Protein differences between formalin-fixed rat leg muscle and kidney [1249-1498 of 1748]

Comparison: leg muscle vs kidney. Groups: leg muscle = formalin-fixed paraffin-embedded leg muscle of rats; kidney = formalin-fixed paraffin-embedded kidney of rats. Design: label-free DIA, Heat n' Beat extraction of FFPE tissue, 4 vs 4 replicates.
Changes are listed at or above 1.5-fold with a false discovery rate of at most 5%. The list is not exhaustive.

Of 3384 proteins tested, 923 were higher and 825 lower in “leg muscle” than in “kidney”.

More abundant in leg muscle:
Fermt3 – FERM domain containing kindlin 3 [B2GVB9] | 2x
Naa50 – N-alpha-acetyltransferase 50 [A0A8I5ZQ10] | 2x
Ppp1r2 – Protein phosphatase inhibitor 2 [P50411] | 2x
RT-Kit-WR – Retention time kit peptide | 2x
Irf2bp2 – Interferon regulatory factor 2 binding protein 2 [A0A8I5ZR43] | 2x
Capza3 – F-actin-capping protein subunit alpha-3 [Q9WUV6] | 2x
Vdac3 – Non-selective voltage-gated ion channel VDAC3 [Q9R1Z0] | 2x
Tln2 – Talin 2 [D4A3B0] | 2x
Gbe1 – 1,4-alpha-glucan branching enzyme [A0A0G2JTB2] | 2x
Aldh18a1 – Delta-1-pyrroline-5-carboxylate synthase [A0A8I6AAN3] | 2x
Alg5 – Dolichyl-phosphate beta-glucosyltransferase [A0A8I6GIJ2] | 2x
Kank2 – KN motif and ankyrin repeat domain-containing protein 2 [D3ZD05] | 2x
Ces1c – Carboxylesterase 1C [P10959] | 2x
Septin6 [A0A0U1RRN9] | 2x
Igh-1a – Ig gamma-2B chain C region [P20761] | 2x
Kif1a – Kinesin-like protein KIF1A [F1M4A4] | 1.9x
Sh3glb1 – Endophilin-B1 [Q6AYE2] | 1.9x
Fcho2 – F-BAR domain only protein 2 [D3ZYR1] | 1.9x
Elp2 – Elongator complex protein 2 [Q496Z0] | 1.9x
C4 – Complement C4 [P08649] | 1.9x
Get4 – Sad1 and UNC84 domain containing 1 [A0A8I6A965] | 1.9x
Exosc2 – Exosome complex component RRP4 [D3ZBP3] | 1.9x
Otud6b – ubiquitinyl hydrolase 1 [A0A1W2Q6D9] | 1.9x
Arpp19 – cAMP-regulated phosphoprotein 19 [Q712U5] | 1.9x
Dpysl3 – Dihydropyrimidinase-related protein 3 [Q62952] | 1.9x
Rtn3 – Reticulon [A0A8I6G4J6] | 1.9x
Ptgfrn – Prostaglandin F2 receptor negative regulator [Q62786] | 1.9x
Abcf3 – ATP-binding cassette sub-family F member 3 [Q66H39] | 1.9x
Ktn1 – Kinectin 1 [A0A8I6A4W2] | 1.9x
Ptpn11 – Tyrosine-protein phosphatase non-receptor type 11 [P41499] | 1.9x
P20762 – Ig gamma-2C chain C region | 1.9x
Sqstm1 – Sequestosome-1 [O08623] | 1.9x
Efemp2 [A0A0G2K2R5] | 1.9x
Banf1 – Barrier-to-autointegration factor [Q9R1T1] | 1.9x
Nudt3 – Diphosphoinositol polyphosphate phosphohydrolase 1 [Q566C7] | 1.9x
Ppp2r5e – Serine/threonine-protein phosphatase 2A 56 kDa regulatory subunit [A0A8I5ZMG6] | 1.9x
Fam98c – Family with sequence similarity 98, member C [A0A8I6AIQ3] | 1.9x
Clk3 – Dual specificity protein kinase CLK3 [Q63117] | 1.9x
Park7 – Parkinson disease protein 7 homolog [O88767] | 1.9x
Sypl1 [A0A0G2KA82] | 1.9x
Cd48 – CD48 antigen [P10252] | 1.9x
Slc37a4 – Solute carrier family 37 member 4 [A0A0G2JTY3] | 1.9x
Ube2v2 – Ubiquitin-conjugating enzyme E2 variant 2 [Q7M767] | 1.9x
Aldh1a2 – Retinal dehydrogenase 2 [Q63639] | 1.9x
Sltm – SAFB-like transcription modulator [A0A0G2K904] | 1.9x
Serpina3n – Serine protease inhibitor A3N [P09006] | 1.9x
Lpcat3 – Lysophospholipid acyltransferase 5 [Q5FVN0] | 1.9x
Serpina3l – Serine protease inhibitor A3L [P05544] | 1.9x
Flna [C0JPT7] | 1.9x
Npm3 – Nucleoplasmin-3 [D3ZYK9] | 1.9x
Dcaf8 – DDB1- and CUL4-associated factor 8 [Q5U2M6] | 1.9x
Tmt1a – Thiol methyltransferase 1A [Q3KRE2] | 1.9x
Coq6 – Ubiquinone biosynthesis monooxygenase COQ6, mitochondrial [Q68FU7] | 1.9x
Impdh2 – Inosine-5'-monophosphate dehydrogenase 2 [E9PU28] | 1.9x
Map4 – Microtubule-associated protein [A0A0G2JW88] | 1.9x
Rexo2 – Oligoribonuclease, mitochondrial [A0A0G2K038] | 1.9x
Mcts1 – Malignant T-cell-amplified sequence 1 [Q4G009] | 1.9x
Fech – Ferrochelatase [A0A8I6GEM4] | 1.9x
Ace – Angiotensin-converting enzyme [P47820] | 1.9x
Fn3k – protein-ribulosamine 3-kinase [D3ZZU8] | 1.9x
Cpsf1 – Cleavage and polyadenylation specific factor 1 [A0A0G2JYV2] | 1.9x
Psmb8 – Proteasome subunit beta type-8 [P28064] | 1.9x
Pdcd2 – Programmed cell death protein 2 [P47816] | 1.9x
Ccdc91 – Coiled-coil domain containing 91 [A0A8I6A3R2] | 1.9x
Mob2 – MOB kinase activator 2 [A0A8I6ABE4] | 1.9x
Dcaf7 [B2RZ68] | 1.9x
Myo18a – Myosin XVIIIa [A0A0G2JY08] | 1.9x
Oxsr1 – Serine/threonine-protein kinase OSR1 [A0A8I5ZNK2] | 1.8x
Snw1 – SNW domain-containing protein 1 [D4A8G7] | 1.8x
Tomm34 – Mitochondrial import receptor subunit TOM34 [A0A8I6AAW4] | 1.8x
Aldh5a1 – Succinate-semialdehyde dehydrogenase, mitochondrial [P51650] | 1.8x
Endog [Q3V5X8] | 1.8x
Ipo7 – Importin 7 [D4AE96] | 1.8x
Gstm4 – Glutathione S-transferase Mu 4 [Q5BK56] | 1.8x
Myoz3 [A0A8I6AKF5] | 1.8x
Krt8 – Keratin, type II cytoskeletal 8 [Q10758] | 1.8x
Polr2c – DNA-directed RNA polymerase II subunit RPB3 [Q5EB90] | 1.8x
Supt16h [A0A8I5ZJ57] | 1.8x
Calu – Calumenin [G3V6S3] | 1.8x
Esyt1 – Extended synaptotagmin-1 [A0A0G2JXJ7] | 1.8x
Klc1 – Kinesin light chain 1 [P37285] | 1.8x
Gpat3 – Glycerol-3-phosphate acyltransferase 3 [Q4V8J4] | 1.8x
Nudt9 – ADP-ribose pyrophosphatase, mitochondrial [Q5XIG0] | 1.8x
Pabpc4 – Polyadenylate-binding protein [G3V9N0] | 1.8x
Abcf2 – ATP binding cassette subfamily F member 2 [A0A096MIV5] | 1.8x
Cirbp – Cold-inducible RNA-binding protein [P60825] | 1.8x
Cd59 – CD59 glycoprotein [P27274] | 1.8x
Ppp2r5d – Serine/threonine-protein phosphatase 2A 56 kDa regulatory subunit [A0A8I6A6K6] | 1.8x
P3h1 – Prolyl 3-hydroxylase 1 [Q9R1J8] | 1.8x
Stx17 – Syntaxin-17 [Q9Z158] | 1.8x
Nr3c1 – Glucocorticoid receptor [P06536] | 1.8x
Rcn2 – Reticulocalbin 2 [A0A8L2QBI0] | 1.8x
ENSRNOG00000066814 [A0A8I5Y9R1] | 1.8x
Cnot9 – CCR4-NOT transcription complex subunit 9 [A0A8L2QAX2] | 1.8x
Engase [A0A8I6GLC2] | 1.8x
Map2k4 – Dual specificity mitogen-activated protein kinase kinase 4 [Q4KSH6] | 1.8x
Rnf20 [A0A8I6A812] | 1.8x
Otud6a – ubiquitinyl hydrolase 1 [D3ZX46] | 1.8x
Eno2 – Gamma-enolase [P07323] | 1.8x
Ncbp1 – Nuclear cap-binding protein subunit 1 [Q56A27] | 1.8x
Akap12 – A-kinase anchor protein 12 [Q5QD51] | 1.8x
Fdps – Farnesyl pyrophosphate synthase [P05369] | 1.8x
Flii – FLII, actin remodeling protein [F7F0E5] | 1.8x
Sar1a [A0A8I6GMG5] | 1.8x
Nploc4 – Nuclear protein localization protein 4 homolog [Q9ES54] | 1.8x
Tmx4 – Thioredoxin-related transmembrane protein 4 [A0A8I6GKD2] | 1.8x
Gsta6 – Glutathione S-transferase A6 [Q6AXY0] | 1.8x
Gart – Trifunctional purine biosynthetic protein adenosine-3 [G3V918] | 1.8x
Cdc42ep4 – CDC42 effector protein 4 [B1WC33] | 1.8x
Mbnl1 – Muscleblind-like splicing regulator 1 [A0A0G2JX72] | 1.8x
Ube2v1 – Ubiquitin conjugating enzyme E2 V1 [D3ZFY8] | 1.8x
Gtpbp4 [A0A8I6A3N8] | 1.8x
Dr1 – Protein Dr1 [Q5XI68] | 1.8x
Marcks – Myristoylated alanine-rich C-kinase substrate [P30009] | 1.8x
Naprt – Nicotinate phosphoribosyltransferase [G3V709] | 1.8x
Entpd2 – Ectonucleoside triphosphate diphosphohydrolase 2 [O35795] | 1.7x
Mcu [A0A8I6A2V9] | 1.7x
Mcm4 – DNA replication licensing factor MCM4 [G3V681] | 1.7x
Fam98a – Protein FAM98A [Q5FWT1] | 1.7x
Dock7 – Dedicator of cytokinesis 7 [A0A8I6ACL2] | 1.7x
Usp14 – Ubiquitin carboxyl-terminal hydrolase [A0A0G2JVV5] | 1.7x
Fyco1 – FYVE and coiled-coil domain-containing protein 1 [D3Z9D2] | 1.7x
Prrc2a – Protein PRRC2A [Q6MG48] | 1.7x
Acsl3 – Fatty acid CoA ligase Acsl3 [Q63151] | 1.7x
Sephs2 [A1A5S4] | 1.7x

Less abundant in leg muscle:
Apoa4 [P02651] | 1.9x
Atp2b4 [Q64542] | 1.9x
Ncstn [Q8CGU6] | 1.9x
Ngly1 [Q5XI55] | 1.9x
Cisd1 [B0K020] | 1.9x
Abhd11 [D3ZXK4] | 1.9x
Rwdd4 [Q569B7] | 1.9x
Ilk [Q99J82] | 1.9x
Tollip [A2RUW1] | 1.9x
Mrpl20 [A0A8I6A063] | 1.9x
Srsf3 [A0A0U1RRV7] | 1.9x
Tns1 [A0A8I6A4G0] | 1.9x
Ccdc22 [P86182] | 1.8x
Nol7 [D3ZAQ6] | 1.8x
Cox7a2l [A0A8I6GHX2] | 1.8x
Esd [B0BNE5] | 1.8x
Rap1b [Q62636] | 1.8x
Vps29 [B2RZ78] | 1.8x
Aprt [P36972] | 1.8x
Fkbp4 [Q9QVC8] | 1.8x
Ap2b1 [P62944] | 1.8x
Myh9 [Q62812] | 1.8x
Comtd1 [D3ZM21] | 1.8x
Hnrnpc [A0A8I6A698] | 1.8x
Srrt [A0A8I6AM26] | 1.8x
Mtx1 [A0A0G2JU49] | 1.8x
Sec24b [A0A8I6AF73] | 1.8x
Rab8b [P70550] | 1.8x
Larp4 [A0A8I5ZLN6] | 1.8x
Letm1 [Q5XIN6] | 1.8x
Faf2 [Q5BK32] | 1.8x
Eif6 [Q3KRD8] | 1.8x
Timm21 [Q5U2X7] | 1.8x
Rab6b [A0A0G2JT78] | 1.8x
Pafah1b2 [O35264] | 1.8x
Isyna1 [Q6AYK3] | 1.8x
Nup85 [Q4QQS8] | 1.8x
Selenoo [A0A0G2K1N9] | 1.8x
Gdi2 [P50399] | 1.8x
Anxa4 [A0A0G2K4E9] | 1.8x
Mrps35 [D4A9Z6] | 1.8x
Vti1b [P58200] | 1.8x
Fam120a [D4AB03] | 1.8x
Mtmr9 [Q5XIN4] | 1.8x
Snx18 [D3ZZ38] | 1.8x
Taco1 [B2RYT9] | 1.8x
Sri [A0A8I5ZTT7] | 1.8x
Tars2 [Q68FW7] | 1.8x
Galt [P43424] | 1.8x
Hsp90b1 [Q66HD0] | 1.8x
Anxa5 [P14668] | 1.8x
Tubb2a [P85108] | 1.8x
Arpc5l [A1L108] | 1.8x
Slc30a9 [A0A8I5ZUD8] | 1.8x
Arf4 [P61751] | 1.8x
Vps33a [Q63615] | 1.8x
Prrc1 [Q3T1I4] | 1.8x
Lrrc59 [Q5RJR8] | 1.8x
Abcb8 [Q5RKI8] | 1.7x
Prps2 [P09330] | 1.7x
Ppif [P29117] | 1.7x
Ssb [A0A8I6ACS2] | 1.7x
Tjp1 [A0A0G2K2P5] | 1.7x
Rab14 [P61107] | 1.7x
Pxn [A0A8I6AAE7] | 1.7x
Dnaja3 [A0A0G2K5E4] | 1.7x
Selenbp1 [Q8VIF7] | 1.7x
Ndufaf3 [O08776] | 1.7x
Gmfb [Q63228] | 1.7x
Srsf11 [A0A0G2QC38] | 1.7x
Rrm2b [A0A8I6ACU7] | 1.7x
Lamtor1 [Q6P791] | 1.7x
Eea1 [A0A0G2K051] | 1.7x
Dstn [Q7M0E3] | 1.7x
Rdx [A0A8I5ZR70] | 1.7x
Iars2 [A0A0G2K261] | 1.7x
Commd9 [Q3MIE7] | 1.7x
Dnm3 [Q08877] | 1.7x
Sfpq [Q4KM71] | 1.7x
Vps52 [O55166] | 1.7x
Fggy [A0A8I6AN02] | 1.7x
Poldip3 [D4A2B0] | 1.7x
Txn2 [P97615] | 1.7x
Arcn1 [Q66H80] | 1.7x
Vps13a [A0A8I5ZJJ9] | 1.7x
Hsp90aa1 [P82995] | 1.7x
Pgam5 [G3V9N1] | 1.7x
Tsg101 [Q6IRE4] | 1.7x
Tomm40 [G3V8F5] | 1.7x
Etfa [P13803] | 1.7x
Ywhaq [P68255] | 1.7x
Kyat3 [Q58FK9] | 1.7x
Cog6 [Q68FP9] | 1.7x
Actr3 [Q4V7C7] | 1.7x
Plin3 [A0A8I6A147] | 1.7x
Cpne3 [D3ZLA3] | 1.7x
Dlst [Q01205] | 1.7x
Hdgfl3 [Q923W4] | 1.7x
Birc6 [A0A0G2JZ53] | 1.7x
Nup35 [Q68FY1] | 1.7x
Eipr1 [Q5PPK9] | 1.7x
Rbm39 [A0A8J8XIU8] | 1.7x
Atp5f1e [P29418] | 1.7x
Mrps18b [F6Q5K7] | 1.7x
H1-0 [P43278] | 1.7x
Virma [A0A8I5ZMM7] | 1.7x
Nucb1 [Q63083] | 1.7x
Arpc5 [Q4KLF8] | 1.7x
Aga [P30919] | 1.7x
Wbp2 [G3V721] | 1.7x
Nptn [P97546] | 1.7x
Arpc4 [A0A8I6ALX8] | 1.7x
Cars2 [A0A8I5ZXZ9] | 1.7x
Hdhd5 [A0A8I6A520] | 1.7x
Mtx2 [Q5U1Z9] | 1.7x
Sec31a [Q9Z2Q1] | 1.7x
Mrpl46 [Q5RK00] | 1.7x
Bsg [P26453] | 1.7x
Grsf1 [A0A0G2JTY6] | 1.7x
Aamp [G3V7V2] | 1.7x
Anp32a [P49911] | 1.7x
Nudc [Q63525] | 1.7x
C1qbp [O35796] | 1.7x
Hyou1 [A0A8J8XLC6] | 1.7x
Pitrm1 [A0A0G2K6D5] | 1.7x